## Inositol 1,4,5-trisphosphate receptor type 3 (ITPR3) in Chlorocebus sabaeus

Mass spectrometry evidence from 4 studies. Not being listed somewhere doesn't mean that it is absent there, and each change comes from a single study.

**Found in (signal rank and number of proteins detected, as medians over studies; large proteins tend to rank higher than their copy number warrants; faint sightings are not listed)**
Vero E6 cells (Chlorocebus sabaeus with Severe acute respiratory syndrome coronavirus 2)  no. 1500 of 4400 (3 studies, 1400 to 3800)
COS-7 cells  no. 2100 of 7900 (1 study)
Vero E6 cells  no. 3200 of 5100 (2 studies, 2700 to 3800)